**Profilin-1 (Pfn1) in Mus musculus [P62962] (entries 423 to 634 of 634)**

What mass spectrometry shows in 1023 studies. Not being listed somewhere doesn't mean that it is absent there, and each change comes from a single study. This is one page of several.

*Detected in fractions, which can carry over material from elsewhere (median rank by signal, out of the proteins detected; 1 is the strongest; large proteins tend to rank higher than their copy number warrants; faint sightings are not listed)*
stem cells, chromatin — rank 92 of 4300 (1 study)
mesothelial cells, cytosol — rank 92 of 4200 (1 study)
RAW264.7 cells, phagosomes — rank 76 of 2800 (1 study)
cortical cultures, culture medium (Mus musculus with Human alphaherpesvirus 1) — rank 74 of 2600 (1 study)
cultured cancer cell lines, extracellular vesicles — rank 54 of 1400 (1 study)
bone marrow c-Kit+ cells, culture medium — rank 50 of 1000 (1 study)
RAW264.7 cells, culture medium — rank 41 of 680 (1 study)
hippocampus, soluble fraction — rank 61 of 1500 (1 study)
dental epithelium, cytoplasm — rank 45 of 790 (1 study)
dermal fibroblasts, culture medium — rank 56 of 1200 (2 studies, 32 to 79)
Neuro-2a cells, soluble fraction — rank 58 of 1300 (1 study)
liver, cytoplasm — rank 150 of 6600 (1 study)
brain endothelial cells, culture medium — rank 82 of 2000 (1 study)
hepatocytes, culture medium — rank 68 of 1400 (1 study)
cortical cultures, culture medium — rank 92 of 2500 (1 study)
67NR cells, extracellular vesicles — rank 43 of 510 (1 study)
pancreas, soluble fraction — rank 140 of 4000 (1 study)
8661 pancreatic cancer cells, culture medium — rank 110 of 2600 (1 study)
pancreatic cancer cell lines, culture medium — rank 57 of 650 (1 study)
iKras PDAC cells, OOPS organic phase — rank 120 of 2600 (1 study)
lung, soluble fraction — rank 110 of 1900 (1 study)
cytotoxic T cells, extracellular vesicles — rank 81 of 1100 (2 studies, 27 to 140)
pancreatic stellate cells, culture medium — rank 40 of 260 (1 study)
4T1 cells, extracellular vesicles — rank 83 of 1100 (1 study)
B16-F1 cells, extracellular vesicles — rank 97 of 1500 (1 study)
C2C12 myotubes, culture medium — rank 96 of 1200 (1 study)
blood serum, VLDL — rank 87 of 960 (1 study)
lung, insoluble fraction — rank 130 of 2000 (1 study)
B16-F10 cells, extracellular vesicles — rank 110 of 1400 (2 studies, 63 to 170)
early differentiated embryonic stem cells, chromatin — rank 200 of 4200 (1 study)
T-cell blasts, exosomes — rank 170 of 3100 (1 study)
RAW264.7 cells, exosomes — rank 88 of 790 (1 study)
lung, nuclear extract — rank 270 of 7400 (1 study)
B16-F1R2 cells, extracellular vesicles — rank 120 of 1500 (1 study)
epiblast stem cells, chromatin — rank 210 of 4000 (1 study)
skeletal muscle, soluble fraction — rank 200 of 3100 (1 study)
embryonic fibroblasts, membranes — rank 220 of 3700 (1 study)
primary neurons, culture medium — rank 79 of 470 (1 study)
striatum, synaptosomes — rank 340 of 7800 (1 study)
K7M2 cells, extracellular vesicles — rank 100 of 700 (1 study)
frontal cortex, synaptosomes — rank 210 of 3000 (1 study)
blood serum, LDL — rank 78 of 400 (1 study)
reprogrammed hepatocytes, culture medium — rank 160 of 1700 (1 study)
liver, membranes — rank 240 of 3500 (1 study)
RAW264.7 osteoclast-like cells, extracellular vesicles — rank 99 of 610 (1 study)
RAW264.7 cells, extracellular vesicles — rank 130 of 930 (1 study)
liver, extracellular vesicles — rank 160 of 1400 (1 study)
MC3T3-E1 osteoblasts, extracellular vesicles — rank 120 of 650 (1 study)
C2C12 cells, extracellular vesicles — rank 110 of 540 (1 study)
embryonic stem cells, chromatin — rank 280 of 3500 (5 studies, 160 to 780)
brain, synaptic vesicles — rank 270 of 3100 (1 study)
skeletal muscle, cytosol — rank 190 of 1500 (1 study)
brain, synaptoneurosomes — rank 340 of 4300 (1 study)
intestinal organoids, mitochondria — rank 270 of 2700 (1 study)
3T3-J2 fibroblasts, culture medium — rank 180 of 1100 (1 study)
keratinocytes, culture medium — rank 97 of 330 (1 study)
cortical neurons, axons — rank 190 of 1100 (1 study)
embryonic stem cells, nucleus — rank 410 of 5400 (2 studies, 93 to 730)
induced regulatory T cells, cell surface — rank 280 of 2400 (1 study)
sciatic nerve, myelin — rank 180 of 1000 (1 study)
dermal microvascular endothelial cells, extracellular vesicles — rank 330 of 3300 (1 study)
small intestine, extracellular vesicles — rank 170 of 900 (1 study)
hepatic stellate cells, membranes — rank 370 of 3900 (1 study)
primary hepatocytes, culture medium — rank 320 of 2900 (1 study)
hippocampus, synaptosomes — rank 380 of 3900 (6 studies, 260 to 470)
small intestinal epithelial cells, membranes — rank 490 of 6400 (1 study)
cerebral cortex, synaptosomes — rank 490 of 6400 (2 studies, 380 to 610)
liver, post-nuclear supernatant — rank 380 of 3800 (1 study)
retina outer nuclear layer, outer nuclear layer — rank 350 of 3200 (1 study)
HCA1 hepatocellular carcinoma cells, extracellular vesicles — rank 150 of 560 (1 study)
brain, amyloid plaques — rank 160 of 610 (1 study)
striatum, synaptic membranes — rank 330 of 2700 (2 studies, 270 to 390)
retina photoreceptor segments, photoreceptor segments — rank 350 of 3000 (1 study)
brain and spinal cord, myelin — rank 430 of 4400 (1 study)
cerebellar neurons, axons — rank 220 of 1100 (1 study)
embryonic stem cells, nuclear extract — rank 350 of 2700 (1 study)
hippocampus, P2 membrane fraction — rank 370 of 2900 (1 study)
heart, membranes — rank 490 of 4900 (1 study)
Renca cells, extracellular vesicles — rank 200 of 840 (1 study)
inferior colliculus, synaptosome-enriched P2 fraction — rank 500 of 4700 (1 study)
striatum, extracellular vesicles — rank 210 of 790 (1 study)
MC3T3-E1 cells, matrix vesicles — rank 300 of 1600 (1 study)
brain, membranes — rank 400 of 2300 (2 studies, 110 to 690)
brain, synaptosomes — rank 360 of 1800 (1 study)
bone marrow-derived macrophages, phagosomes — rank 400 of 2100 (1 study)
heart, mitochondria — rank 430 of 2500 (2 studies, 380 to 480)
B16-F10 cells, protein aggregates — rank 320 of 1400 (1 study)
C2C12 cells, nucleus — rank 670 of 5800 (1 study)
TKE2 cells, extracellular vesicles — rank 310 of 1200 (1 study)
iKras PDAC cells, RNA-bound proteins (OOPS interface) — rank 430 of 2200 (1 study)
cerebral cortex, synaptoneurosomes — rank 700 of 5500 (2 studies, 640 to 760)
skeletal muscle, insoluble fraction — rank 400 of 1800 (1 study)
brain, extracellular vesicles — rank 440 of 2100 (3 studies, 340 to 450)
mesothelial cells, membranes — rank 750 of 6000 (1 study)
tail tendon, soluble fraction — rank 490 of 2600 (1 study)
liver, extracellular matrix — rank 520 of 2800 (1 study)
synaptosomes — rank 470 of 2300 (2 studies, 460 to 490)
brain, mitochondria — rank 520 of 2700 (2 studies, 390 to 660)
hippocampus, FACS-sorted mossy fiber synaptosomes — rank 560 of 2400 (1 study)
gastrocnemius muscle, soluble fraction — rank 750 of 4300 (1 study)
kidney, nuclear extract — rank 980 of 7200 (1 study)
lung, extracellular vesicles — rank 620 of 2600 (1 study)
heart left ventricle, soluble fraction — rank 750 of 3800 (1 study)
spinal cord, insoluble fraction — rank 760 of 3800 (1 study)
GT1-7 cells, light organelle pellet — rank 750 of 3500 (1 study)
cortical neurons, membranes — rank 590 of 2100 (1 study)
embryonic stem cells, mitotic chromosomes — rank 720 of 3100 (1 study)
liver, mitochondria — rank 710 of 2700 (1 study)
heart, decellularized extracellular matrix — rank 710 of 2600 (1 study)
liver, nuclear extract — rank 1100 of 6500 (1 study)
kidney, extracted fraction — rank 680 of 2300 (1 study)
spleen, integral membranes — rank 670 of 2200 (1 study)
J774 macrophages, light membranes — rank 820 of 3100 (1 study)
liver, nucleus — rank 780 of 2800 (1 study)
GT1-7 cells, mitochondria — rank 910 of 3400 (1 study)
pluripotent stem cells, chromatin — rank 1300 of 5600 (1 study)
brown adipose tissue, mitochondria — rank 1200 of 4300 (1 study)

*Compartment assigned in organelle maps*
actin cytoskeleton — kidney, liver, tibialis anterior muscle
cytosol — RAW264.7 cells

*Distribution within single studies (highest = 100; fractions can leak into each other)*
spleen 100, lung 39, liver 29, kidney 26, down to skeletal muscle 17
spleen 100, thymus 90, lung 89, kidney 4
tendon 100, muscle-tendon junction 67, skeletal muscle 48
cultured microglia 100, microglia 96, BV-2 cells 34
bone marrow 100, spleen 94, stomach 89, large intestine 86, down to kidney 28
fractions of neural stem cells: cytosol 100, whole 53, nucleus 14
fractions of 4T1 cells: motile vesicles 100, small extracellular vesicles 84, large extracellular vesicles 82, blebbisomes 81, down to 2800 g pellet 42

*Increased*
primary B cells from mouse lymph nodes, activated in culture; rapamycin vs no rapamycin, both with anti-IgM + anti-CD40 + IL-4: 1.6× (n=3)
blood plasma of haptoglobin-knockout mice; 12 days after Trypanosoma brucei brucei infection vs before infection, in haptoglobin-knockout mice: 1.6× (n=3)
bone marrow-derived macrophages from mice; LPS (48 h) vs untreated, wild type: 1.6× (n=3)
bronchoalveolar lavage fluid of mice; LPS (48 h) vs unchallenged, wild type mice: 2.1×
bronchoalveolar lavage fluid of mice; LPS (48 h) vs unchallenged, mannose receptor knockout mice: 2.4×
epididymal visceral white adipose tissue of mice; 8 weeks high-fat diet vs 8 weeks regular chow: 2.3× (n=5)
epididymal visceral white adipose tissue of mice; 4 weeks high-fat diet then 4 weeks chow vs 8 weeks regular chow: 2.1× (n=5)
forepaws of mice; RDEB vs wild type, 3-4 weeks old: 1.5× (n=3)
gastrocnemius muscle of adult male mice; muscle-specific Taz knockout vs wild type, both on high-fat control diet: 1.5× (n=5)
gastrocnemius muscle of adult male mice; COX10 knockout vs wild type: 2.3× (n=3)
neutrophils differentiated from mouse Hoxb8 cells for 4 days vs mouse Hoxb8 cell-derived progenitors, before differentiation; day 4 neutrophils vs day 0 progenitors, control cells: 3.7× (n=3)
kidney of adult mice; unilateral ureteral obstruction vs sham operation: 2.4× (n=5)
whole lenses of postnatal day 1 C57BL/6J mice vs whole lenses of embryonic day 15.5 C57BL/6J mice; postnatal day 1 vs embryonic day 15.5, wild type: 1.4× (n=3)
liver of LAP-tTA/tetO-MYC mice; MYC-driven hepatocellular carcinoma (MYC on) vs normal liver (MYC off): 5× (n=9)
cytoplasmic fraction of livers from 3-month-old C57BL/6 mice; hepatocyte-specific Atg7 knockout vs control: 1.8×
lung tissue of mice; bleomycin vs saline, in Vcan heterozygous mice: 1.7× (n=3)
cultured primary mouse mast cells; IgE and IL-33 vs untreated: 1.7× (n=4)
cultured primary mouse mast cells; IL-4 and IL-33 vs untreated: 1.6× (n=4)
cultured primary mouse mast cells; IgE, IL-4 and IL-33 vs untreated: 2.2× (n=4)
SILAC heavy-labelled mouse MIN6 insulinoma cells; obese-mouse adipocyte EVs (ultracentrifugation) vs vehicle: 1.5× (n=4)
purified monocytic myeloid-derived suppressor cells differentiated ex vivo from bone marrow of C57BL/6 mice vs ex vivo differentiated bone marrow-derived myeloid cells of C57BL/6 mice cultured in B16F0-MCSF conditioned medium; monocytic MDSC vs TAM: 3.1× (n=3)
oocytes isolated from mouse ovaries; postnatal day 5 vs day 2: 1.7× (n=6)
phagosomes isolated from RAW264.7 mouse macrophages; IFN-γ activation vs resting: 2.7× (n=3)
sorted blood reticulocytes of mice; Maea conditional knockout (Vav1-Cre) vs wild type: 1.4× (n=2)
tibialis anterior skeletal muscle of adult mice; p300/CBP double knockout (day 5) vs wild type: 1.3× (n=3)
skin of mice; skin incision vs sham: 1.7× (n=3)
back skin of adult mice; imiquimod with vehicle gel vs vehicle gel only: 1.7× (n=6)
spleen of C57BL/6J mice; 4 weeks vs 1 week of age: 1.6× (n=10)
tail tendon of 18-week-old female C57BL/6J mice, high-salt and SDS extract fraction; oim/oim vs wild type, C57BL/6J background: 2.3× (n=3)
tears of adult female mice; corneal abrasion (18 h) vs basal, in Pax6+/+ mice: 1.7× (n=5)
tears of adult male mice; corneal abrasion (18 h) vs basal, in Pax6+/- mutant mice: 3.6× (n=5)
testis of 11-month-old male mice; human aromatase overexpression (AROM+) vs wild type: 1.5× (n=3)
tibialis anterior muscle of adult C57BL/6 mice electroporated with plasmid; MuRF1 overexpression vs empty vector control: 1.6× (n=4)
24 h urine collections from adult LRP2(fl/fl);apoE-Cre mice; proximal tubule megalin deletion vs Cre-negative control, before cardiac arrest and CPR: 3.6× (n=2)

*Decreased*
primary B cells from mouse lymph nodes; activated vs naive: 2.2× (n=3)
CD19+ B cells sorted from lymph nodes of adult C57BL/6 mice; LPS and IL-4 (24 h) vs naive: 1.5× (n=3)
B cells purified from lymph nodes of adult C57BL/6 mice; anti-CD40 + IL-4 (40 h) vs naive: 2× (n=3)
B cells purified from lymph nodes of adult C57BL/6 mice; anti-IgM (40 h) vs naive: 1.7× (n=3)
B cells purified from lymph nodes of adult C57BL/6 mice; anti-IgM + anti-CD40 (40 h) vs naive: 2× (n=3)
B cells purified from lymph nodes of adult C57BL/6 mice; anti-IgM + anti-CD40 + IL-4 (40 h) vs naive: 2.2× (n=3)
B cells purified from lymph nodes of adult C57BL/6 mice; anti-IgM + IL-4 (40 h) vs naive: 2.2× (n=3)
primary CD4+ T cells from mice transduced with an empty vector; CD3/CD28 activation for 24 h vs non-stimulated, empty vector: 1.5× (n=4)
primary CD4+ T cells from mice transduced with an empty vector; CD3/CD28 activation for 48 h vs non-stimulated, empty vector: 2× (n=4)
CD8+ T cells from wild-type mice; CD3/CD28 stimulation for 48 h vs not stimulated, Foxk1 knockout: 1.8× (n=4)
decellularized extracellular matrix of colon from mice; DSS colitis day 80 vs healthy: 3.6× (n=5)
EpCAM+ colonic epithelial cells sorted from distal colon of C57BL/6 mice; wild-type C. rodentium-attached cells (6 dpi) vs uninfected: 2.6× (n=3)
EpCAM+ colonic epithelial cells sorted from distal colon of C57BL/6 mice; CRM12 C. rodentium-attached cells (6 dpi) vs uninfected: 2.4× (n=3)
EpCAM+ colonic epithelial cells sorted from distal colon of C57BL/6 mice; C. rodentium-attached vs non-attached cells, wild-type infection at 6 dpi: 1.3× (n=3)
cultured mouse cells with wild-type ZNG1; Beng50 vs untreated, wild-type cells: 1.6× (n=4)
mouse embryonic fibroblasts and early iPSC colonies during reprogramming with Yamanaka factors; CYLD-deficient vs wild-type, day 3 of reprogramming: 2.4× (n=3)
mouse embryonic fibroblasts and early iPSC colonies during reprogramming with Yamanaka factors; CYLD-deficient vs wild-type, day 4 of reprogramming: 2.7× (n=3)
intestinal epithelial cells isolated from the colon of mice; wild-type Citrobacter rodentium infection vs uninfected: 1.7× (n=2)
oocyte-like cells (mini-oocytes) induced in culture from mouse embryonic stem cells vs fully grown oocytes collected from ovaries of mice; 4F mini-oocytes (day 21) vs in vivo fully grown oocytes: 1.7× (n=3)
mouse oocytes and pre-implantation embryos, zona pellucida removed; morula vs 8-cell embryo: 1.6× (n=2)
naive CD4+ T cells purified from spleens of mice; 24 h activation with anti-CD3/CD28 vs resting, young mice: 1.6× (n=3)
sorted male germ cells from mouse testis; early pachytene vs zygotene spermatocytes: 1.5× (n=3)
synaptic membrane fraction from striatum of mice; glutamatergic neuron-specific Fbxo7 knockout vs wild type: 2× (n=3)
subcutaneous white adipose tissue of male C57BL/6J mice; cold (5 °C) vs thermoneutral (30 °C), 3 weeks: 1.5× (n=5)

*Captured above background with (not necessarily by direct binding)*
anti-GR ChIP pull-downs from mouse embryonic fibroblasts; anti-GR pull-down vs IgG pull-down, in wild-type cells: 2.8× (n=3)
streptavidin pull-downs of BirA*-fusion proximity labeling in mouse embryonic fibroblasts (MEFs); BirA*-Roquin-1 pull-down vs BirA* alone: 4.1× (n=4)
anti-DBT immunoprecipitates from heart lysates of mice; DBT antibody IP vs IgG IP, wild-type mice: quantified only in DBT IP WT (n=3)
anti-hnRNP R immunoprecipitates from cultured mouse embryonic spinal motoneurons; hnRNP R antibody pull-down vs control IgG: quantified only in hnRNP R IP (n=3)
streptavidin pull-downs from mouse N2a cells stably expressing myc-APEX2-CCNF; APEX2-CCNF biotinylation with biotin-phenol vs without biotin-phenol: 14× (n=3)
ovaries of adult mice, chromatin pull-downs; Foxl2 ChIP-SICAP vs no-antibody control: quantified only in Foxl2 ChIP (n=2)

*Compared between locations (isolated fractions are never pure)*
Mus musculus; abscess interface vs cortex, 10 days post infection: 9.6× higher (n=2)
Mus musculus; brain capillary fraction vs whole brain lysate: 4× lower (n=4)
Mus musculus; isolated brain endothelial cells vs full brain tissue: 1.7× higher (n=4)
Mus musculus synaptic membranes; cerebellum vs hippocampus, males: 4.4× higher (n=4)
Mus musculus; GFP-positive interneurons vs GFP-negative cells, both from sham mice: 2.3× lower (n=6)
Mus musculus; GFP-positive interneurons vs GFP-negative cells, both sham: 2.7× lower (n=6)
laser-capture microdissected regions of mouse small intestine; crypt region (Paneth cell-enriched) vs villi: 2.5× lower (n=3)
Mus musculus; abscess vs cortex, 4 days post infection: 4.7× higher (n=3)
Mus musculus; abscess vs cortex, 10 days post infection: 8.9× higher (n=2)
Mus musculus; liver vs brain: 1.3× higher (n=2)
Mus musculus; liver vs brain: 1.5× higher (n=2)
Mus musculus; lung vs kidney: 22× higher (n=3)
Mus musculus nuclear extract; lung vs liver, ZT7: 5.6× higher (n=3)
Mus musculus nuclear extract; lung vs liver, ZT10: 1.7× higher (n=3)
Mus musculus; mesangial cells vs endothelial cells: 1.8× higher (n=5)
mouse neural stem cells; nucleus vs whole cell input: 3.6× lower (n=4)
mouse neural stem cells; nucleus vs cytosol: 6.7× lower (n=4)
Mus musculus; pDC vs cDC1: 1.6× lower (n=4)
Mus musculus; epithelial cell-enriched fraction vs whole jejunum tissue: 1.8× lower (n=9)
Mus musculus T-cell blasts; TIS vs parental cell lysate: 1.5× higher (n=3)
Mus musculus T-cell blasts; TIS vs parental cell lysate: 1.7× higher (n=3)
soleus muscle of mice, dissected into parts; tendon vs central muscle: 2.1× higher (n=4)